# Tropomyosin 3 (TPM3) in Felis catus

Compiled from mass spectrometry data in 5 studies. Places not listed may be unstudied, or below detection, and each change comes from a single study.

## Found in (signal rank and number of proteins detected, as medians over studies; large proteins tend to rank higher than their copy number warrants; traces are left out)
  heart; #25 of 530 (1 study)
  skeletal muscle; #53 of 2100 (1 study)
  oocytes; #120 of 3200 (1 study)
  renal medulla; #260 of 2400 (1 study)
  renal cortex; #320 of 2600 (1 study)
  brain; #290 of 1300 (1 study)
  connective tissue; #350 of 1800 (1 study)